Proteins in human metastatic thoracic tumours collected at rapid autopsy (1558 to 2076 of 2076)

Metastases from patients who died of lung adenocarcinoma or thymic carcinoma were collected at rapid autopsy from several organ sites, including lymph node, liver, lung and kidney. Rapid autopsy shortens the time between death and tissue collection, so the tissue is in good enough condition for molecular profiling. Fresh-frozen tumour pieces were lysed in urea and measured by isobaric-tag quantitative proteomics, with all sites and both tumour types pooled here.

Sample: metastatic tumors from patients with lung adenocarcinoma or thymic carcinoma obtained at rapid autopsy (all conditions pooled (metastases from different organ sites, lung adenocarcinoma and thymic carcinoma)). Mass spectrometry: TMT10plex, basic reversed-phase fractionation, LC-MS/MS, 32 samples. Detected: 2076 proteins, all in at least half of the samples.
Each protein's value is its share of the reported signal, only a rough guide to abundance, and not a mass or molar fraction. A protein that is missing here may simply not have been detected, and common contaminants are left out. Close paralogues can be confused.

- CLIC2 [O15247]	100 ppm
- SH3KBP1 [Q96B97]	100 ppm, found in 24 of 32
- CCDC91 [Q7Z6B0]	100 ppm, found in 23 of 32
- TMED3 [Q9Y3Q3]	100 ppm, found in 26 of 32
- BOLA2 [Q9H3K6]	100 ppm
- PSMB2 [P49721]	100 ppm
- LHPP [Q9H008]	100 ppm, found in 23 of 32
- DPT [Q07507]	100 ppm
- TINAGL1 [Q9GZM7]	100 ppm, found in 23 of 32
- EHBP1L1 [Q8N3D4]	100 ppm, found in 26 of 32
- LMAN2 [Q12907]	100 ppm, found in 23 of 32
- TRA2A [Q13595]	100 ppm
- CLTB [P09497]	100 ppm, found in 17 of 32
- SIPA1 [Q96FS4]	100 ppm, found in 23 of 32
- RPL22 [P35268]	100 ppm, found in 23 of 32
- RAB18 [Q9NP72]	100 ppm, found in 23 of 32
- ARL8A [Q96BM9]	100 ppm, found in 23 of 32
- FKBP4 [Q02790]	100 ppm
- TMED7 [Q9Y3B3]	100 ppm
- EFEMP2 [O95967]	100 ppm, found in 26 of 32
- DTX3L [Q8TDB6]	100 ppm
- SEC24A [O95486]	100 ppm
- RBM10 [P98175]	100 ppm
- F11R [Q9Y624]	100 ppm, found in 23 of 32
- SLK [Q9H2G2]	99 ppm, found in 26 of 32
- SEC61B [P60468]	99 ppm, found in 23 of 32
- DCPS [Q96C86]	99 ppm
- EDC4 [Q6P2E9]	99 ppm, found in 26 of 32
- PRRC2C [Q9Y520]	99 ppm, found in 23 of 32
- PAPSS2 [O95340]	99 ppm, found in 23 of 32
- COPS6 [Q7L5N1]	99 ppm
- SSR1 [P43307]	98 ppm, found in 23 of 32
- PSMA3 [P25788]	98 ppm, found in 23 of 32
- ECI1 [P42126]	98 ppm, found in 22 of 32
- RHEB [Q15382]	98 ppm, found in 23 of 32
- PPP1R7 [Q15435]	98 ppm, found in 23 of 32
- THEM6 [Q8WUY1]	98 ppm
- DMBT1 [Q9UGM3]	98 ppm
- ARFIP1 [P53367]	98 ppm, found in 24 of 32
- AGO2 [Q9UKV8]	98 ppm
- NEDD4L [Q96PU5]	97 ppm
- CTSC [P53634]	97 ppm, found in 23 of 32
- NRP1 [O14786]	96 ppm
- MCM7 [P33993]	96 ppm
- BPHL [Q86WA6]	96 ppm
- SUN2 [Q9UH99]	96 ppm, found in 24 of 32
- IGKV3-20 [P01619]	96 ppm, found in 24 of 32
- RANGAP1 [P46060]	96 ppm, found in 23 of 32
- EIF2S1 [P05198]	95 ppm, found in 17 of 32
- PDS5B [Q9NTI5]	95 ppm, found in 24 of 32
- ARSA [P15289]	95 ppm, found in 25 of 32
- CLINT1 [Q14677]	95 ppm
- NAA15 [Q9BXJ9]	94 ppm, found in 17 of 32
- RTCB [Q9Y3I0]	94 ppm, found in 23 of 32
- TMEM109 [Q9BVC6]	94 ppm
- MTCH2 [Q9Y6C9]	94 ppm
- GNPDA1 [P46926]	94 ppm, found in 24 of 32
- NUP54 [Q7Z3B4]	94 ppm
- TPMT [P51580]	94 ppm, found in 17 of 32
- BID [P55957]	94 ppm
- RALA [P11233]	93 ppm, found in 24 of 32
- PDLIM3 [Q53GG5]	93 ppm, found in 23 of 32
- ILF2 [Q12905]	93 ppm
- SIL1 [Q9H173]	93 ppm
- HMGB1P1/HMGB1/HMGB2 [B2RPK0]	93 ppm
- GRHPR [Q9UBQ7]	93 ppm, found in 23 of 32
- TIMM8A [O60220]	92 ppm, found in 23 of 32
- SNRPB2 [P08579]	92 ppm, found in 23 of 32
- NIT2 [Q9NQR4]	92 ppm
- AGXT [P21549]	92 ppm, found in 28 of 32
- IRF2BP2 [Q7Z5L9]	92 ppm
- UBE2L3 [P68036]	92 ppm
- SYAP1 [Q96A49]	92 ppm, found in 24 of 32
- ARGLU1 [Q9NWB6]	92 ppm, found in 23 of 32
- LIMS1 [P48059]	92 ppm, found in 25 of 32
- FMNL1 [O95466]	92 ppm, found in 23 of 32
- COX5B [P10606]	91 ppm
- REXO2 [Q9Y3B8]	91 ppm, found in 23 of 32
- SEC63 [Q9UGP8]	91 ppm, found in 23 of 32
- ELMO2 [Q96JJ3]	91 ppm, found in 26 of 32
- HTATIP2 [Q9BUP3]	91 ppm
- H1-10 [Q92522]	91 ppm, found in 24 of 32
- NT5DC1 [Q5TFE4]	90 ppm, found in 26 of 32
- AP1M1/AP1M2 [Q9BXS5]	90 ppm, found in 18 of 32
- MMUT [P22033]	90 ppm, found in 23 of 32
- YLPM1 [P49750]	90 ppm, found in 26 of 32
- ZCCHC12 [Q6PEW1]	89 ppm
- BUB3 [O43684]	89 ppm, found in 23 of 32
- TMT1A [Q9H8H3]	89 ppm, found in 30 of 32
- RETN [Q9HD89]	89 ppm
- JAGN1 [Q8N5M9]	89 ppm
- FHL2 [Q14192]	89 ppm, found in 18 of 32
- ESYT2 [A0FGR8]	89 ppm, found in 23 of 32
- STUB1 [Q9UNE7]	89 ppm
- USP14 [P54578]	89 ppm, found in 21 of 32
- GLUL [P15104]	88 ppm
- ERLEC1 [Q96DZ1]	88 ppm, found in 23 of 32
- DNAJC13 [O75165]	88 ppm
- ESD [P10768]	88 ppm, found in 23 of 32
- SUB1 [P53999]	88 ppm, found in 26 of 32
- ARHGAP18 [Q8N392]	87 ppm, found in 17 of 32
- TPD52L2 [O43399]	87 ppm
- UBE4A [Q14139]	87 ppm, found in 26 of 32
- EPB41L2 [O43491]	86 ppm, found in 23 of 32
- ERLIN1/ERLIN2 [O75477]	86 ppm, found in 23 of 32
- MTARC2 [Q969Z3]	86 ppm
- ERC1 [Q8IUD2]	86 ppm, found in 23 of 32
- STEAP4 [Q687X5]	86 ppm, found in 24 of 32
- LAD1 [O00515]	85 ppm
- PCOLCE [Q15113]	85 ppm
- CAPS [Q13938]	85 ppm, found in 23 of 32
- SH3BGRL3 [Q9H299]	85 ppm, found in 23 of 32
- ERH [P84090]	85 ppm, found in 23 of 32
- CMBL [Q96DG6]	85 ppm
- PSMB1 [P20618]	85 ppm, found in 23 of 32
- PDS5A [Q29RF7]	84 ppm
- ADSS2 [P30520]	84 ppm, found in 26 of 32
- UBA3 [Q8TBC4]	84 ppm
- PELP1 [Q8IZL8]	84 ppm
- EDF1 [O60869]	83 ppm, found in 24 of 32
- CYP2S1 [Q96SQ9]	83 ppm
- ICAM5 [Q9UMF0]	83 ppm, found in 23 of 32
- FKBP9 [O95302]	83 ppm, found in 23 of 32
- MCM4 [P33991]	83 ppm, found in 23 of 32
- SETD3 [Q86TU7]	82 ppm, found in 26 of 32
- SAFB2 [Q14151]	82 ppm, found in 23 of 32
- ATAD1 [Q8NBU5]	82 ppm, found in 23 of 32
- TMEM245 [Q9H330]	82 ppm, found in 23 of 32
- HMOX1 [P09601]	82 ppm
- ACOT13 [Q9NPJ3]	82 ppm, found in 23 of 32
- CD2AP [Q9Y5K6]	82 ppm, found in 23 of 32
- OGT [O15294]	82 ppm, found in 23 of 32
- SYNGR2 [O43760]	82 ppm, found in 23 of 32
- DDX6 [P26196]	81 ppm, found in 29 of 32
- RPRD1B [Q9NQG5]	81 ppm
- SERBP1 [Q8NC51]	81 ppm
- PEA15 [Q15121]	81 ppm, found in 17 of 32
- PAFAH1B1 [P43034]	81 ppm, found in 26 of 32
- PAM16 [Q9Y3D7]	80 ppm, found in 23 of 32
- SUN1 [O94901]	80 ppm, found in 24 of 32
- BPNT2 [Q9NX62]	80 ppm, found in 23 of 32
- ILVBL [A1L0T0]	80 ppm, found in 26 of 32
- NUP88 [Q99567]	80 ppm, found in 17 of 32
- EIF5B [O60841]	80 ppm
- THBS2 [P35442]	80 ppm, found in 23 of 32
- UBE2M [P61081]	80 ppm
- DNPH1 [O43598]	80 ppm
- STK3/STK4 [Q13188]	80 ppm, found in 23 of 32
- S100A12 [P80511]	79 ppm, found in 26 of 32
- PSMD7 [P51665]	79 ppm
- GTPBP4 [Q9BZE4]	79 ppm, found in 23 of 32
- RPL27 [P61353]	79 ppm, found in 23 of 32
- FBL [P22087]	79 ppm, found in 31 of 32
- DDAH1 [O94760]	79 ppm, found in 24 of 32
- CKAP5 [Q14008]	78 ppm, found in 23 of 32
- OSBPL3 [Q9H4L5]	78 ppm, found in 23 of 32
- MCCC1 [Q96RQ3]	77 ppm, found in 23 of 32
- SGPL1 [O95470]	77 ppm, found in 17 of 32
- ACAD8 [Q9UKU7]	77 ppm, found in 17 of 32
- GGT5 [P36269]	77 ppm, found in 23 of 32
- NHERF1 [O14745]	77 ppm, found in 23 of 32
- DPM3 [Q9P2X0]	76 ppm, found in 26 of 32
- HPRT1 [P00492]	76 ppm, found in 24 of 32
- RUSF1 [Q96GQ5]	76 ppm, found in 17 of 32
- GSDMD [P57764]	75 ppm, found in 17 of 32
- CDC5L [Q99459]	75 ppm
- ACSS1 [Q9NUB1]	75 ppm
- CCAR2 [Q8N163]	75 ppm, found in 23 of 32
- NPTN [Q9Y639]	75 ppm, found in 17 of 32
- CPSF6 [Q16630]	75 ppm, found in 23 of 32
- IKBIP [Q70UQ0]	75 ppm, found in 23 of 32
- FABP5 [Q01469]	75 ppm, found in 23 of 32
- POLR2E [P19388]	75 ppm, found in 17 of 32
- COL18A1 [P39060]	75 ppm, found in 23 of 32
- RRP9 [O43818]	74 ppm, found in 23 of 32
- NIPSNAP1 [Q9BPW8]	74 ppm, found in 23 of 32
- LANCL1 [O43813]	74 ppm, found in 26 of 32
- POLDIP3 [Q9BY77]	74 ppm
- PPOX [P50336]	73 ppm, found in 23 of 32
- RBM28 [Q9NW13]	73 ppm, found in 23 of 32
- TOR1AIP1 [Q5JTV8]	72 ppm, found in 23 of 32
- ATP1B3 [P54709]	72 ppm, found in 23 of 32
- ARFGEF1 [Q9Y6D6]	72 ppm, found in 17 of 32
- HDGFL2 [Q7Z4V5]	72 ppm, found in 24 of 32
- OGN [P20774]	72 ppm, found in 24 of 32
- ETFDH [Q16134]	71 ppm, found in 25 of 32
- YARS2 [Q9Y2Z4]	71 ppm, found in 23 of 32
- PSMD6 [Q15008]	71 ppm, found in 29 of 32
- C6 [P13671]	71 ppm, found in 23 of 32
- MSLN [Q13421]	71 ppm, found in 17 of 32
- DHRS7 [Q9Y394]	71 ppm, found in 23 of 32
- CAST [P20810]	71 ppm, found in 23 of 32
- RTN3 [O95197]	71 ppm
- RPS14 [P62263]	71 ppm
- ENOPH1 [Q9UHY7]	70 ppm, found in 18 of 32
- CFAP20 [Q9Y6A4]	70 ppm, found in 23 of 32
- TIGAR [Q9NQ88]	70 ppm, found in 23 of 32
- MCM5 [P33992]	70 ppm
- VWA5A [O00534]	70 ppm
- ADSL [P30566]	70 ppm, found in 17 of 32
- MCU [Q8NE86]	69 ppm
- ALDH5A1 [P51649]	69 ppm, found in 23 of 32
- FTH1 [P02794]	69 ppm
- PDHX [O00330]	69 ppm, found in 23 of 32
- TRAFD1 [O14545]	69 ppm
- GDI1 [P31150]	69 ppm, found in 23 of 32
- PIGT [Q969N2]	69 ppm, found in 17 of 32
- RRP12 [Q5JTH9]	68 ppm, found in 23 of 32
- SLC67A1 [Q96BI1]	68 ppm, found in 17 of 32
- CASP6 [P55212]	68 ppm, found in 23 of 32
- LSM8 [O95777]	68 ppm, found in 31 of 32
- ATP11A [P98196]	67 ppm, found in 23 of 32
- ATL2 [Q8NHH9]	67 ppm
- ACACA [Q13085]	67 ppm, found in 23 of 32
- SLC25A10 [Q9UBX3]	67 ppm
- PXDN [Q92626]	67 ppm, found in 23 of 32
- LSR [Q86X29]	66 ppm
- DBT [P11182]	66 ppm, found in 17 of 32
- COPS2 [P61201]	66 ppm, found in 26 of 32
- HLA-DRB1 [P01911]	66 ppm, found in 23 of 32
- SRM [P19623]	66 ppm, found in 23 of 32
- SOD3 [P08294]	66 ppm
- BAZ1A [Q9NRL2]	66 ppm, found in 23 of 32
- DDX21 [Q9NR30]	66 ppm
- MFAP1 [P55081]	66 ppm, found in 24 of 32
- NDUFV2 [P19404]	66 ppm, found in 17 of 32
- NCF4 [Q15080]	66 ppm, found in 26 of 32
- AKT1 [P31749]	66 ppm, found in 23 of 32
- VWA1 [Q6PCB0]	65 ppm, found in 23 of 32
- COX6B1 [P14854]	65 ppm, found in 23 of 32
- NUP205 [Q92621]	65 ppm, found in 26 of 32
- GLB1 [P16278]	65 ppm, found in 26 of 32
- SLPI [P03973]	65 ppm, found in 26 of 32
- NUP214 [P35658]	64 ppm, found in 23 of 32
- RPL26L1/RPL26 [Q9UNX3]	64 ppm, found in 18 of 32
- CRKL [P46109]	64 ppm, found in 24 of 32
- MYO1B [O43795]	64 ppm, found in 18 of 32
- PTCD3 [Q96EY7]	64 ppm
- CRYL1 [Q9Y2S2]	64 ppm, found in 23 of 32
- RAB31/RAB22A [Q13636]	64 ppm, found in 31 of 32
- ABLIM1 [O14639]	63 ppm, found in 23 of 32
- GNS [P15586]	63 ppm, found in 23 of 32
- TTR [P02766]	63 ppm
- UCHL1 [P09936]	63 ppm, found in 24 of 32
- DDX46 [Q7L014]	63 ppm, found in 23 of 32
- PUM1/PUM2 [Q14671]	63 ppm, found in 23 of 32
- PTPA [Q15257]	62 ppm, found in 23 of 32
- F12 [P00748]	62 ppm, found in 24 of 32
- LSS [P48449]	62 ppm
- PRKCD [Q05655]	62 ppm, found in 23 of 32
- PRKAG1 [P54619]	62 ppm
- NDUFS6 [O75380]	62 ppm, found in 17 of 32
- PTGR2 [Q8N8N7]	62 ppm, found in 17 of 32
- TKFC [Q3LXA3]	62 ppm, found in 21 of 32
- NAP1L4 [Q99733]	61 ppm
- RBM17 [Q96I25]	61 ppm, found in 17 of 32
- CPM [P14384]	61 ppm, found in 24 of 32
- IFIT3 [O14879]	61 ppm, found in 23 of 32
- LSM6 [P62312]	61 ppm, found in 17 of 32
- MGLL [Q99685]	61 ppm, found in 23 of 32
- SLC25A22/SLC25A18 [Q9H936]	60 ppm, found in 23 of 32
- MAP2K1 [Q02750]	60 ppm, found in 24 of 32
- DHCR24 [Q15392]	60 ppm, found in 23 of 32
- APOL2 [Q9BQE5]	60 ppm, found in 23 of 32
- HOOK3 [Q86VS8]	60 ppm, found in 23 of 32
- TCIRG1 [Q13488]	59 ppm, found in 23 of 32
- TRIM21 [P19474]	59 ppm, found in 23 of 32
- PRODH [O43272]	59 ppm, found in 18 of 32
- SARNP [P82979]	59 ppm
- MYO18A [Q92614]	59 ppm, found in 23 of 32
- PLXDC2 [Q6UX71]	58 ppm, found in 24 of 32
- RABGGTA [Q92696]	58 ppm, found in 17 of 32
- TBXAS1 [P24557]	58 ppm, found in 24 of 32
- CUTA [O60888]	58 ppm, found in 30 of 32
- ALOX5 [P09917]	58 ppm
- MDK [P21741]	58 ppm, found in 17 of 32
- TRIP11 [Q15643]	58 ppm, found in 18 of 32
- ALG11 [Q2TAA5]	58 ppm, found in 23 of 32
- HNRNPLL [Q8WVV9]	57 ppm, found in 17 of 32
- KARS1 [Q15046]	57 ppm, found in 17 of 32
- AGPS [O00116]	57 ppm
- PGM2 [Q96G03]	57 ppm, found in 23 of 32
- NDRG1 [Q92597]	57 ppm, found in 23 of 32
- CTPS1 [P17812]	56 ppm, found in 24 of 32
- PGM5 [Q15124]	56 ppm, found in 17 of 32
- MMS19 [Q96T76]	56 ppm, found in 26 of 32
- CYP27A1 [Q02318]	56 ppm, found in 26 of 32
- ALG1 [Q9BT22]	56 ppm, found in 17 of 32
- MTCH1 [Q9NZJ7]	56 ppm, found in 26 of 32
- GNAS [Q5JWF2]	56 ppm
- CCDC127 [Q96BQ5]	56 ppm, found in 18 of 32
- TRIP10 [Q15642]	56 ppm, found in 17 of 32
- CRTAP [O75718]	56 ppm, found in 26 of 32
- WNK1 [Q9H4A3]	56 ppm, found in 23 of 32
- PDCD10 [Q9BUL8]	55 ppm, found in 23 of 32
- ORM2 [P19652]	55 ppm
- HLA-DRA [P01903]	55 ppm, found in 23 of 32
- WDR5 [P61964]	55 ppm, found in 23 of 32
- AP3S2/ARPIN [P59780]	55 ppm, found in 26 of 32
- MTAP [Q13126]	55 ppm, found in 17 of 32
- SEC23IP [Q9Y6Y8]	55 ppm, found in 17 of 32
- AK4 [P27144]	55 ppm
- AGR3 [Q8TD06]	55 ppm, found in 18 of 32
- RECQL [P46063]	54 ppm, found in 20 of 32
- DYNC1LI1 [Q9Y6G9]	54 ppm, found in 23 of 32
- TPP1 [O14773]	54 ppm
- PPM1F [P49593]	54 ppm, found in 17 of 32
- IRF2BPL [Q9H1B7]	54 ppm
- PSME3 [P61289]	54 ppm, found in 18 of 32
- TXNDC12 [O95881]	54 ppm, found in 24 of 32
- SORT1 [Q99523]	54 ppm, found in 18 of 32
- MGP [P08493]	53 ppm, found in 18 of 32
- WDR18 [Q9BV38]	53 ppm
- ATXN10 [Q9UBB4]	53 ppm, found in 17 of 32
- HK2 [P52789]	53 ppm, found in 23 of 32
- ARMC10 [Q8N2F6]	53 ppm, found in 23 of 32
- SLFN5 [Q08AF3]	53 ppm, found in 23 of 32
- GMPS [P49915]	52 ppm, found in 23 of 32
- VPS13C [Q709C8]	52 ppm, found in 17 of 32
- ABCD4 [O14678]	52 ppm, found in 18 of 32
- PRPSAP2 [O60256]	52 ppm, found in 23 of 32
- TGFB1I1 [O43294]	52 ppm, found in 26 of 32
- HEATR1 [Q9H583]	52 ppm, found in 23 of 32
- BORCS6 [Q96GS4]	51 ppm, found in 24 of 32
- FCGBP [Q9Y6R7]	51 ppm, found in 18 of 32
- CHID1 [Q9BWS9]	51 ppm, found in 23 of 32
- NDUFB4 [O95168]	50 ppm, found in 23 of 32
- KLC1/KLC4/KLC2 [Q07866]	50 ppm, found in 18 of 32
- PRKAR1A [P10644]	50 ppm, found in 26 of 32
- GAK [O14976]	50 ppm, found in 31 of 32
- PPIG [Q13427]	50 ppm, found in 26 of 32
- DHTKD1 [Q96HY7]	50 ppm, found in 17 of 32
- COPE [O14579]	50 ppm, found in 23 of 32
- SARDH [Q9UL12]	50 ppm, found in 17 of 32
- DDX23 [Q9BUQ8]	49 ppm, found in 17 of 32
- LSM2 [Q9Y333]	49 ppm, found in 26 of 32
- OSBP [P22059]	49 ppm
- IPO9 [Q96P70]	49 ppm, found in 23 of 32
- TTC38 [Q5R3I4]	49 ppm, found in 23 of 32
- AP2S1 [P53680]	49 ppm
- PYCARD [Q9ULZ3]	49 ppm, found in 26 of 32
- SUMF2 [Q8NBJ7]	48 ppm, found in 23 of 32
- TUBG2/TUBG1 [Q9NRH3]	48 ppm
- ABCC3 [O15438]	48 ppm, found in 23 of 32
- OCIAD1 [Q9NX40]	48 ppm, found in 17 of 32
- SCRN3 [Q0VDG4]	48 ppm, found in 17 of 32
- SDR16C5 [Q8N3Y7]	48 ppm, found in 17 of 32
- LIG3 [P49916]	48 ppm, found in 17 of 32
- LAMTOR1 [Q6IAA8]	47 ppm, found in 24 of 32
- NOP58 [Q9Y2X3]	47 ppm, found in 17 of 32
- MTREX [P42285]	47 ppm, found in 17 of 32
- C8A [P07357]	46 ppm, found in 22 of 32
- MRPL44 [Q9H9J2]	46 ppm, found in 26 of 32
- PPP4R1 [Q8TF05]	46 ppm
- SNAP29 [O95721]	45 ppm, found in 17 of 32
- B2M [P61769]	45 ppm, found in 23 of 32
- PES1 [O00541]	45 ppm, found in 23 of 32
- GBF1 [Q92538]	45 ppm, found in 22 of 32
- ZMPSTE24 [O75844]	45 ppm, found in 23 of 32
- SMU1 [Q2TAY7]	45 ppm, found in 30 of 32
- PGAM5 [Q96HS1]	44 ppm, found in 23 of 32
- SEL1L [Q9UBV2]	44 ppm, found in 17 of 32
- SLC12A9 [Q9BXP2]	44 ppm, found in 17 of 32
- NME1 [P15531]	44 ppm, found in 17 of 32
- PDP1 [Q9P0J1]	44 ppm, found in 24 of 32
- RAVER1 [Q8IY67]	44 ppm, found in 23 of 32
- NDUFB7 [P17568]	44 ppm, found in 17 of 32
- RAB8A [P61006]	43 ppm, found in 24 of 32
- LBR [Q14739]	43 ppm, found in 24 of 32
- RBM47/RBM46 [A0AV96]	43 ppm, found in 23 of 32
- XPOT [O43592]	43 ppm, found in 26 of 32
- NPLOC4 [Q8TAT6]	43 ppm, found in 24 of 32
- COX16/SYNJ2BP [Q9P0S2]	43 ppm
- GLRX [P35754]	43 ppm, found in 23 of 32
- NRBP1 [Q9UHY1]	42 ppm, found in 24 of 32
- SERPINF2 [P08697]	42 ppm, found in 23 of 32
- TMEM205 [Q6UW68]	42 ppm
- MCM3 [P25205]	42 ppm, found in 22 of 32
- PSMD4 [P55036]	41 ppm, found in 23 of 32
- OGA [O60502]	41 ppm, found in 17 of 32
- CCDC22 [O60826]	41 ppm, found in 23 of 32
- ARMT1 [Q9H993]	41 ppm
- HRG [P04196]	40 ppm, found in 21 of 32
- EPB41L3/EPB41 [Q9Y2J2]	40 ppm, found in 18 of 32
- NAP1L1 [P55209]	40 ppm, found in 23 of 32
- TJAP1 [Q5JTD0]	40 ppm
- GBA1 [P04062]	39 ppm, found in 17 of 32
- CSTF2T [Q9H0L4]	39 ppm, found in 26 of 32
- CELF1/CELF2 [Q92879]	39 ppm, found in 17 of 32
- LGALS9/LGALS9C/LGALS9B [O00182]	39 ppm, found in 23 of 32
- POLR2B [P30876]	39 ppm, found in 17 of 32
- PCYT2 [Q99447]	39 ppm, found in 17 of 32
- IK [Q13123]	39 ppm, found in 17 of 32
- CORO7 [P57737]	38 ppm, found in 23 of 32
- DNAJB2 [P25686]	38 ppm, found in 24 of 32
- ARPC3 [O15145]	38 ppm, found in 17 of 32
- PON2 [Q15165]	38 ppm
- AGR2 [O95994]	38 ppm, found in 24 of 32
- TMEM100 [Q9NV29]	37 ppm, found in 24 of 32
- FTL [P02792]	37 ppm, found in 23 of 32
- DERL1 [Q9BUN8]	37 ppm, found in 23 of 32
- TRIM47 [Q96LD4]	37 ppm, found in 23 of 32
- NPC1 [O15118]	37 ppm, found in 23 of 32
- USP15 [Q9Y4E8]	37 ppm, found in 23 of 32
- NAA50 [Q9GZZ1]	36 ppm, found in 23 of 32
- P4HA2 [O15460]	36 ppm, found in 30 of 32
- NAPG [Q99747]	36 ppm, found in 24 of 32
- CEACAM5/CEACAM8 [P06731]	36 ppm, found in 17 of 32
- CRIP2 [P52943]	36 ppm, found in 18 of 32
- HCK [P08631]	35 ppm, found in 17 of 32
- RIC8A [Q9NPQ8]	35 ppm, found in 29 of 32
- DNAJC9 [Q8WXX5]	35 ppm, found in 23 of 32
- C8B [P07358]	35 ppm, found in 17 of 32
- EMD [P50402]	35 ppm, found in 24 of 32
- PCCA [P05165]	34 ppm, found in 17 of 32
- STRN3 [Q13033]	34 ppm, found in 23 of 32
- CCS [O14618]	34 ppm, found in 23 of 32
- GOLGA3 [Q08378]	33 ppm, found in 23 of 32
- AZU1 [P20160]	33 ppm
- MED4 [Q9NPJ6]	33 ppm, found in 17 of 32
- TIMP1 [P01033]	33 ppm, found in 17 of 32
- NACA [E9PAV3]	33 ppm, found in 23 of 32
- MT1M/MT1X/MT1E/… [Q8N339]	33 ppm, found in 23 of 32
- CUL2 [Q13617]	33 ppm, found in 17 of 32
- LAMA3 [Q16787]	32 ppm, found in 17 of 32
- CSTF1 [Q05048]	32 ppm, found in 17 of 32
- NCF2 [P19878]	32 ppm, found in 17 of 32
- PPP1CB [P62140]	32 ppm, found in 23 of 32
- EIF2B2 [P49770]	32 ppm, found in 17 of 32
- LSP1 [P33241]	32 ppm, found in 21 of 32
- MIX23 [Q4VC31]	31 ppm, found in 17 of 32
- PAXX [Q9BUH6]	31 ppm, found in 17 of 32
- ALPL [P05186]	31 ppm, found in 22 of 32
- SLC16A3 [O15427]	31 ppm, found in 17 of 32
- TMEM63A [O94886]	31 ppm, found in 18 of 32
- DDX47 [Q9H0S4]	31 ppm, found in 26 of 32
- HTRA2 [O43464]	30 ppm, found in 29 of 32
- VPS18 [Q9P253]	30 ppm, found in 23 of 32
- CSRP2 [Q16527]	30 ppm
- DPAGT1 [Q9H3H5]	30 ppm, found in 23 of 32
- BCS1L [Q9Y276]	30 ppm, found in 25 of 32
- SCARB2 [Q14108]	29 ppm, found in 17 of 32
- STXBP3 [O00186]	29 ppm, found in 17 of 32
- DEPTOR [Q8TB45]	29 ppm, found in 17 of 32
- VPS41 [P49754]	29 ppm, found in 17 of 32
- PRPSAP1 [Q14558]	28 ppm, found in 26 of 32
- IFIT5 [Q13325]	28 ppm, found in 17 of 32
- MFGE8 [Q08431]	28 ppm, found in 22 of 32
- HLA-DPB1 [P04440]	27 ppm, found in 17 of 32
- MACROD1 [Q9BQ69]	27 ppm, found in 31 of 32
- RPS20 [P60866]	27 ppm, found in 17 of 32
- ITCH [Q96J02]	27 ppm, found in 23 of 32
- PAFAH1B2 [P68402]	27 ppm, found in 23 of 32
- ATP5MF [P56134]	26 ppm, found in 29 of 32
- RMDN3 [Q96TC7]	26 ppm, found in 17 of 32
- ITGA1 [P56199]	26 ppm, found in 17 of 32
- PITPNB/PITPNA [P48739]	26 ppm, found in 22 of 32
- SRC [P12931]	26 ppm, found in 17 of 32
- ATP6V0A1 [Q93050]	26 ppm, found in 30 of 32
- NUP133 [Q8WUM0]	26 ppm, found in 17 of 32
- ACOT1/ACOT2 [Q86TX2]	25 ppm, found in 23 of 32
- PLTP [P55058]	25 ppm, found in 20 of 32
- MUC5B [Q9HC84]	25 ppm, found in 18 of 32
- PSMD10 [O75832]	25 ppm, found in 17 of 32
- PI4K2A [Q9BTU6]	25 ppm, found in 17 of 32
- ACADSB [P45954]	25 ppm, found in 23 of 32
- CTSA [P10619]	24 ppm, found in 23 of 32
- AGFG2 [O95081]	24 ppm, found in 17 of 32
- MTOR [P42345]	23 ppm, found in 17 of 32
- GALM [Q96C23]	23 ppm, found in 31 of 32
- MAGED2 [Q9UNF1]	23 ppm, found in 18 of 32
- HAO1 [Q9UJM8]	23 ppm, found in 17 of 32
- GALK2 [Q01415]	23 ppm, found in 17 of 32
- PDLIM1 [O00151]	23 ppm, found in 17 of 32
- SAR1B [Q9Y6B6]	23 ppm
- GET3 [O43681]	22 ppm, found in 23 of 32
- NF1 [P21359]	22 ppm, found in 17 of 32
- TMEM214 [Q6NUQ4]	22 ppm, found in 17 of 32
- SP100/SP140L [P23497]	22 ppm, found in 17 of 32
- TFCP2 [Q12800]	22 ppm, found in 17 of 32
- EXOC4 [Q96A65]	21 ppm, found in 17 of 32
- CLPX [O76031]	21 ppm, found in 17 of 32
- DHCR7 [Q9UBM7]	21 ppm, found in 17 of 32
- HS1BP3 [Q53T59]	21 ppm, found in 17 of 32
- PFKFB2 [O60825]	21 ppm, found in 17 of 32
- SEPHS1 [P49903]	21 ppm, found in 17 of 32
- ACSF2 [Q96CM8]	21 ppm, found in 23 of 32
- RCN1 [Q15293]	20 ppm, found in 17 of 32
- CHD4/CHD5/CHD3 [Q14839]	20 ppm
- BROX [Q5VW32]	19 ppm, found in 17 of 32
- SNAP23 [O00161]	19 ppm, found in 17 of 32
- PPP6R2 [O75170]	19 ppm, found in 23 of 32
- GSTM2 [P28161]	19 ppm, found in 16 of 32
- UBA7 [P41226]	19 ppm, found in 17 of 32
- TOM1 [O60784]	18 ppm, found in 26 of 32
- C8orf82 [Q6P1X6]	18 ppm, found in 17 of 32
- RPA3 [P35244]	17 ppm, found in 23 of 32
- FMOD [Q06828]	17 ppm, found in 17 of 32
- PEX19 [P40855]	17 ppm, found in 17 of 32
- WASHC2C/WASHC2A [Q9Y4E1]	17 ppm, found in 18 of 32
- RABL6 [Q3YEC7]	17 ppm, found in 29 of 32
- PLXNB2 [O15031]	16 ppm
- KIFBP [Q96EK5]	16 ppm, found in 17 of 32
- SEPTIN6 [Q14141]	16 ppm, found in 18 of 32
- LAGE3 [Q14657]	16 ppm, found in 24 of 32
- NCBP1 [Q09161]	15 ppm, found in 24 of 32
- BCL2L13 [Q9BXK5]	14 ppm, found in 17 of 32
- TBCE [Q15813]	14 ppm, found in 23 of 32
- GATAD2B/GATAD2A [Q8WXI9]	13 ppm, found in 17 of 32
- PPME1 [Q9Y570]	13 ppm, found in 16 of 32
- SYMPK [Q92797]	13 ppm, found in 17 of 32
- YBX1 [P67809]	13 ppm, found in 17 of 32
- CFL2 [Q9Y281]	12 ppm, found in 17 of 32
- PSMB10 [P40306]	10 ppm, found in 20 of 32
- ARMC1 [Q9NVT9]	10 ppm, found in 23 of 32
- RRM2B [Q7LG56]	9.6 ppm, found in 17 of 32
- CYB5B [O43169]	7.9 ppm, found in 17 of 32
- RAB8B [Q92930]	7.8 ppm, found in 18 of 32
- MAPK14 [Q16539]	6.3 ppm, found in 17 of 32